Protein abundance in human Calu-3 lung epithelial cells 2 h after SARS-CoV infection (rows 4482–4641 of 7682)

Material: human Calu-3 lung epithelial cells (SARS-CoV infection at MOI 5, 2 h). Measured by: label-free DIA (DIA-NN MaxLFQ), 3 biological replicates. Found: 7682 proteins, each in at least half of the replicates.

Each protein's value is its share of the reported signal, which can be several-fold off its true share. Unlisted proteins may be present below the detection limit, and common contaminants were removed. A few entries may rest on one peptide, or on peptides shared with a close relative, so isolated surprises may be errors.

| rank | symbol | accession | protein | abundance (ppm) | detected in |
| --- | --- | --- | --- | --- | --- |
| 4482 | SOWAHC | Q53LP3 | Ankyrin repeat domain-containing protein SOWAHC | 18 | 3/3 |
| 4483 | AXL | P30530 | Tyrosine-protein kinase receptor UFO | 18 | 3/3 |
| 4484 | SMC1B | Q8NDV3 | Structural maintenance of chromosomes protein 1B | 18 | 2/3 |
| 4485 | TMEM245 | Q9H330 | Transmembrane protein 245 | 18 | 3/3 |
| 4486 | PPP1R21 | Q6ZMI0 | Protein phosphatase 1 regulatory subunit 21 | 18 | 3/3 |
| 4487 | CXorf38 | Q8TB03 | Uncharacterized protein CXorf38 | 18 | 3/3 |
| 4488 | GNA13 | Q14344 | Guanine nucleotide-binding protein subunit alpha-13 | 18 | 3/3 |
| 4489 | FAM83B | Q5T0W9 | Protein FAM83B | 18 | 3/3 |
| 4490 | GRK2 | P25098 | Beta-adrenergic receptor kinase 1 | 18 | 3/3 |
| 4491 | KIDINS220 | Q9ULH0 | Kinase D-interacting substrate of 220 kDa | 18 | 3/3 |
| 4492 | MARCHF6 | O60337 | E3 ubiquitin-protein ligase MARCHF6 | 18 | 3/3 |
| 4493 | REV3L | O60673 | DNA polymerase zeta catalytic subunit | 18 | 3/3 |
| 4494 | NES | P48681 | Nestin | 18 | 3/3 |
| 4495 | ARMC1 | Q9NVT9 | Armadillo repeat-containing protein 1 | 18 | 3/3 |
| 4496 | NCOR2 | C9J0Q5 | Nuclear receptor corepressor 2 | 18 | 3/3 |
| 4497 | GEMIN6 | Q8WXD5 | Gem-associated protein 6 | 18 | 3/3 |
| 4498 | FAM8A1 | Q9UBU6 | Protein FAM8A1 | 18 | 3/3 |
| 4499 | RNGTT | O60942 | mRNA-capping enzyme | 18 | 3/3 |
| 4500 | MAPK9 | P45984 | Mitogen-activated protein kinase 9 | 18 | 3/3 |
| 4501 | USP19 | O94966 | Ubiquitin carboxyl-terminal hydrolase 19 | 18 | 3/3 |
| 4502 | PTDSS2 | Q9BVG9 | Phosphatidylserine synthase 2 | 18 | 3/3 |
| 4503 | ATG9A | Q7Z3C6 | Autophagy-related protein 9A | 18 | 3/3 |
| 4504 | ROR1 | Q01973 | Inactive tyrosine-protein kinase transmembrane receptor ROR1 | 18 | 3/3 |
| 4505 | TSC22D2 | O75157 | TSC22 domain family protein 2 | 18 | 3/3 |
| 4506 | DTWD2 | Q8NBA8 | tRNA-uridine aminocarboxypropyltransferase 2 | 18 | 3/3 |
| 4507 | TMEM126A | Q9H061 | Transmembrane protein 126A | 18 | 3/3 |
| 4508 | TRRAP | Q9Y4A5 | Transformation/transcription domain-associated protein | 18 | 3/3 |
| 4509 | USP13 | Q92995 | Ubiquitin carboxyl-terminal hydrolase 13 | 18 | 3/3 |
| 4510 | JTB | O76095 | Protein JTB | 18 | 3/3 |
| 4511 | ZDHHC5 | Q9C0B5 | Palmitoyltransferase ZDHHC5 | 18 | 3/3 |
| 4512 | STX3 | Q13277 | Syntaxin-3 | 18 | 3/3 |
| 4513 | REXO4 | Q9GZR2 | RNA exonuclease 4 | 18 | 3/3 |
| 4514 | TP53BP2 | Q13625 | Apoptosis-stimulating of p53 protein 2 | 18 | 3/3 |
| 4515 | ERVK3-1 | B3KNS4 | Endogenous retrovirus group K3 member 1 | 18 | 3/3 |
| 4516 | COQ8A | Q8NI60 | Atypical kinase COQ8A, mitochondrial | 18 | 3/3 |
| 4517 | DDX49 | Q9Y6V7 | Probable ATP-dependent RNA helicase DDX49 | 18 | 3/3 |
| 4518 | MICA | Q29983 | MHC class I polypeptide-related sequence A | 18 | 3/3 |
| 4519 | YRDC | Q86U90 | Threonylcarbamoyl-AMP synthase | 18 | 3/3 |
| 4520 | DHX8 | Q14562 | ATP-dependent RNA helicase DHX8 | 18 | 3/3 |
| 4521 | OARD1 | Q9Y530 | ADP-ribose glycohydrolase OARD1 | 18 | 3/3 |
| 4522 | HEATR5B | Q9P2D3 | HEAT repeat-containing protein 5B | 18 | 3/3 |
| 4523 | RCOR1 | Q9UKL0 | REST corepressor 1 | 18 | 3/3 |
| 4524 | H6PD | O95479 | GDH/6PGL endoplasmic bifunctional protein | 18 | 3/3 |
| 4525 | HIRIP3 | Q9BW71 | HIRA-interacting protein 3 | 18 | 3/3 |
| 4526 | RNF149 | Q8NC42 | E3 ubiquitin-protein ligase RNF149 | 18 | 3/3 |
| 4527 | EMC10 | Q5UCC4 | ER membrane protein complex subunit 10 | 18 | 3/3 |
| 4528 | RDH10 | Q8IZV5 | Retinol dehydrogenase 10 | 18 | 3/3 |
| 4529 | FHIP1A | Q05DH4 | FHF complex subunit HOOK-interacting protein 1A | 18 | 3/3 |
| 4530 | SFXN2 | Q96NB2 | Sideroflexin-2 | 18 | 3/3 |
| 4531 | PPTC7 | Q8NI37 | Protein phosphatase PTC7 homolog | 18 | 3/3 |
| 4532 | MANEA | Q5SRI9 | Glycoprotein endo-alpha-1,2-mannosidase | 18 | 3/3 |
| 4533 | CDC42EP4 | Q9H3Q1 | Cdc42 effector protein 4 | 18 | 3/3 |
| 4534 | POU2F1 | P14859 | POU domain, class 2, transcription factor 1 | 18 | 3/3 |
| 4535 | ERICH3 | Q5RHP9 | Glutamate-rich protein 3 | 18 | 3/3 |
| 4536 | MICALL1 | Q8N3F8 | MICAL-like protein 1 | 18 | 3/3 |
| 4537 | SETDB1 | Q15047 | Histone-lysine N-methyltransferase SETDB1 | 18 | 3/3 |
| 4538 | CWC25 | Q9NXE8 | Pre-mRNA-splicing factor CWC25 homolog | 18 | 3/3 |
| 4539 | PHKG2 | P15735 | Phosphorylase b kinase gamma catalytic chain, liver/testis isoform | 18 | 3/3 |
| 4540 | TNFRSF21 | O75509 | Tumor necrosis factor receptor superfamily member 21 | 18 | 3/3 |
| 4541 | GTF2H4 | Q92759 | General transcription factor IIH subunit 4 | 18 | 3/3 |
| 4542 | EFCAB14 | O75071 | EF-hand calcium-binding domain-containing protein 14 | 18 | 3/3 |
| 4543 | LIG1 | P18858 | DNA ligase 1 | 18 | 3/3 |
| 4544 | TRMT61B | Q9BVS5 | tRNA (adenine(58)-N(1))-methyltransferase, mitochondrial | 18 | 3/3 |
| 4545 | KIF3B | O15066 | Kinesin-like protein KIF3B | 18 | 3/3 |
| 4546 | TTC39C | Q8N584 | Tetratricopeptide repeat protein 39C | 18 | 3/3 |
| 4547 | ZNRF2 | Q8NHG8 | E3 ubiquitin-protein ligase ZNRF2 | 18 | 3/3 |
| 4548 | VPS11 | Q9H270 | Vacuolar protein sorting-associated protein 11 homolog | 18 | 3/3 |
| 4549 | RLIG1 | Q8N999 | RNA ligase 1 | 18 | 3/3 |
| 4550 | ZNF264 | O43296 | Zinc finger protein 264 | 18 | 3/3 |
| 4551 | FAM169A | Q9Y6X4 | Soluble lamin-associated protein of 75 kDa | 18 | 3/3 |
| 4552 | RABEP2 | Q9H5N1 | Rab GTPase-binding effector protein 2 | 18 | 3/3 |
| 4553 | POLI | Q9UNA4 | DNA polymerase iota | 18 | 3/3 |
| 4554 | CLDN7 | O95471 | Claudin-7 | 18 | 3/3 |
| 4555 | TERF2 | Q15554 | Telomeric repeat-binding factor 2 | 18 | 3/3 |
| 4556 | NGLY1 | H0Y2P2 | Peptide-N(4)-(N-acetyl-beta-glucosaminyl)asparagine amidase | 18 | 3/3 |
| 4557 | SNCG | F8W754 | Gamma-synuclein | 18 | 3/3 |
| 4558 | OSBPL10 | Q9BXB5 | Oxysterol-binding protein-related protein 10 | 18 | 3/3 |
| 4559 | GSE1 | Q14687 | Genetic suppressor element 1 | 18 | 3/3 |
| 4560 | MAGI1 | Q96QZ7 | Membrane-associated guanylate kinase, WW and PDZ domain-containing protein 1 | 18 | 3/3 |
| 4561 | ZFYVE16 | Q7Z3T8 | Zinc finger FYVE domain-containing protein 16 | 18 | 3/3 |
| 4562 | ZNFX1 | Q9P2E3 | NFX1-type zinc finger-containing protein 1 | 18 | 3/3 |
| 4563 | DGAT1 | O75907 | Diacylglycerol O-acyltransferase 1 | 18 | 3/3 |
| 4564 | FBXO3 | Q9UK99 | F-box only protein 3 | 18 | 3/3 |
| 4565 | YIPF1 | Q9Y548 | Protein YIPF1 | 18 | 3/3 |
| 4566 | PAXBP1 | Q9Y5B6 | PAX3- and PAX7-binding protein 1 | 18 | 3/3 |
| 4567 | FASTKD5 | Q7L8L6 | FAST kinase domain-containing protein 5, mitochondrial | 18 | 3/3 |
| 4568 | STAU2 | Q9NUL3 | Double-stranded RNA-binding protein Staufen homolog 2 | 18 | 3/3 |
| 4569 | UNC13D | Q70J99 | Protein unc-13 homolog D | 18 | 3/3 |
| 4570 | MAP2K7 | O14733 | Dual specificity mitogen-activated protein kinase kinase 7 | 18 | 3/3 |
| 4571 | GPR39 | O43194 | G-protein coupled receptor 39 | 18 | 3/3 |
| 4572 | TUBGCP2 | Q9BSJ2 | Gamma-tubulin complex component 2 | 18 | 3/3 |
| 4573 | CCM2 | Q9BSQ5 | Cerebral cavernous malformations 2 protein | 18 | 3/3 |
| 4574 | UPF2 | Q9HAU5 | Regulator of nonsense transcripts 2 | 18 | 3/3 |
| 4575 | ARMCX3 | Q9UH62 | Armadillo repeat-containing X-linked protein 3 | 18 | 3/3 |
| 4576 | UBR2 | Q8IWV8 | E3 ubiquitin-protein ligase UBR2 | 18 | 3/3 |
| 4577 | RP9 | Q8TA86 | Retinitis pigmentosa 9 protein | 18 | 3/3 |
| 4578 | DDX20 | Q9UHI6 | Probable ATP-dependent RNA helicase DDX20 | 18 | 3/3 |
| 4579 | DNAJC5 | Q9H3Z4 | DnaJ homolog subfamily C member 5 | 18 | 3/3 |
| 4580 | TAGLN | Q01995 | Transgelin | 18 | 3/3 |
| 4581 | GUSB | P08236 | Beta-glucuronidase | 17 | 3/3 |
| 4582 | DAGLB | Q8NCG7 | Diacylglycerol lipase-beta | 17 | 3/3 |
| 4583 | CLGN | O14967 | Calmegin | 17 | 3/3 |
| 4584 | HNF1B | P35680 | Hepatocyte nuclear factor 1-beta | 17 | 3/3 |
| 4585 | XXYLT1 | Q8NBI6 | Xyloside xylosyltransferase 1 | 17 | 3/3 |
| 4586 | TUFT1 | Q9NNX1 | Tuftelin | 17 | 3/3 |
| 4587 | SLC4A7 | Q9Y6M7 | Sodium bicarbonate cotransporter 3 | 17 | 3/3 |
| 4588 | ZHX2 | Q9Y6X8 | Zinc fingers and homeoboxes protein 2 | 17 | 3/3 |
| 4589 | PRCC | Q92733 | Proline-rich protein PRCC | 17 | 3/3 |
| 4590 | CARD11 | Q9BXL7 | Caspase recruitment domain-containing protein 11 | 17 | 3/3 |
| 4591 | PPP1R12C | Q9BZL4 | Protein phosphatase 1 regulatory subunit 12C | 17 | 3/3 |
| 4592 | GEMIN2 | O14893 | Gem-associated protein 2 | 17 | 3/3 |
| 4593 | UBR5 | O95071 | E3 ubiquitin-protein ligase UBR5 | 17 | 3/3 |
| 4594 | PPP2R5B | Q15173 | Serine/threonine-protein phosphatase 2A 56 kDa regulatory subunit beta isoform | 17 | 3/3 |
| 4595 | OGFOD1 | Q8N543 | Prolyl 3-hydroxylase OGFOD1 | 17 | 3/3 |
| 4596 | STARD3NL | O95772 | STARD3 N-terminal-like protein | 17 | 3/3 |
| 4597 | DHRS9 | Q9BPW9 | Dehydrogenase/reductase SDR family member 9 | 17 | 3/3 |
| 4598 | SCYL3 | Q8IZE3 | Protein-associating with the carboxyl-terminal domain of ezrin | 17 | 3/3 |
| 4599 | TTPAL | Q9BTX7 | Alpha-tocopherol transfer protein-like | 17 | 3/3 |
| 4600 | DMAP1 | Q9NPF5 | DNA methyltransferase 1-associated protein 1 | 17 | 3/3 |
| 4601 | VIPAS39 | Q9H9C1 | Spermatogenesis-defective protein 39 homolog | 17 | 3/3 |
| 4602 | INPPL1 | O15357 | Phosphatidylinositol 3,4,5-trisphosphate 5-phosphatase 2 | 17 | 3/3 |
| 4603 | SERPINE2 | P07093 | Glia-derived nexin | 17 | 3/3 |
| 4604 | SCD5 | Q86SK9 | Stearoyl-CoA desaturase 5 | 17 | 3/3 |
| 4605 | CAMSAP3 | Q9P1Y5 | Calmodulin-regulated spectrin-associated protein 3 | 17 | 3/3 |
| 4606 | SUGP2 | Q8IX01 | SURP and G-patch domain-containing protein 2 | 17 | 3/3 |
| 4607 | ATF7IP | Q6VMQ6 | Activating transcription factor 7-interacting protein 1 | 17 | 3/3 |
| 4608 | LAMTOR2 | Q9Y2Q5 | Ragulator complex protein LAMTOR2 | 17 | 3/3 |
| 4609 | CEBPE | Q15744 | CCAAT/enhancer-binding protein epsilon | 17 | 3/3 |
| 4610 | NEMP1 | O14524 | Nuclear envelope integral membrane protein 1 | 17 | 3/3 |
| 4611 | TOM1L1 | O75674 | TOM1-like protein 1 | 17 | 3/3 |
| 4612 | SNX4 | O95219 | Sorting nexin-4 | 17 | 3/3 |
| 4613 | CMTM6 | Q9NX76 | CKLF-like MARVEL transmembrane domain-containing protein 6 | 17 | 3/3 |
| 4614 | DYNLL2 | Q96FJ2 | Dynein light chain 2, cytoplasmic | 17 | 3/3 |
| 4615 | RIOK3 | O14730 | Serine/threonine-protein kinase RIO3 | 17 | 3/3 |
| 4616 | MOV10 | Q9HCE1 | Helicase MOV-10 | 17 | 3/3 |
| 4617 | SOCS6 | O14544 | Suppressor of cytokine signaling 6 | 17 | 3/3 |
| 4618 | FAR2 | Q96K12 | Fatty acyl-CoA reductase 2 | 17 | 3/3 |
| 4619 | NT5C3B | Q969T7 | 7-methylguanosine phosphate-specific 5'-nucleotidase | 17 | 3/3 |
| 4620 | USP34 | Q70CQ2 | Ubiquitin carboxyl-terminal hydrolase 34 | 17 | 3/3 |
| 4621 | CDS1 | Q92903 | Phosphatidate cytidylyltransferase 1 | 17 | 3/3 |
| 4622 | POLRMT | O00411 | DNA-directed RNA polymerase, mitochondrial | 17 | 3/3 |
| 4623 | CHKA | P35790 | Choline kinase alpha | 17 | 3/3 |
| 4624 | LTBP4 | Q8N2S1 | Latent-transforming growth factor beta-binding protein 4 | 17 | 3/3 |
| 4625 | CLIP2 | Q9UDT6 | CAP-Gly domain-containing linker protein 2 | 17 | 3/3 |
| 4626 | UCKL1 | Q9NWZ5 | Uridine-cytidine kinase-like 1 | 17 | 3/3 |
| 4627 | ATP8B1 | O43520 | Phospholipid-transporting ATPase IC | 17 | 3/3 |
| 4628 | KIF3A | Q9Y496 | Kinesin-like protein KIF3A | 17 | 3/3 |
| 4629 | MED24 | O75448 | Mediator of RNA polymerase II transcription subunit 24 | 17 | 3/3 |
| 4630 | RCE1 | Q9Y256 | CAAX prenyl protease 2 | 17 | 3/3 |
| 4631 | MUC13 | Q9H3R2 | Mucin-13 | 17 | 3/3 |
| 4632 | MMP14 | P50281 | Matrix metalloproteinase-14 | 17 | 3/3 |
| 4633 | TUBB2A | Q13885 | Tubulin beta-2A chain | 17 | 3/3 |
| 4634 | TFPI | P10646 | Tissue factor pathway inhibitor | 17 | 3/3 |
| 4635 | STAT5B | P51692 | Signal transducer and activator of transcription 5B | 17 | 3/3 |
| 4636 | EMB | Q6PCB8 | Embigin | 17 | 3/3 |
| 4637 | PPIP5K2 | O43314 | Inositol hexakisphosphate and diphosphoinositol-pentakisphosphate kinase 2 | 17 | 3/3 |
| 4638 | COMMD10 | Q9Y6G5 | COMM domain-containing protein 10 | 17 | 3/3 |
| 4639 | KDELR2 | P33947 | ER lumen protein-retaining receptor 2 | 17 | 3/3 |
| 4640 | AGPAT3 | Q9NRZ7 | 1-acyl-sn-glycerol-3-phosphate acyltransferase gamma | 17 | 3/3 |
| 4641 | KIFAP3 | Q92845 | Kinesin-associated protein 3 | 17 | 3/3 |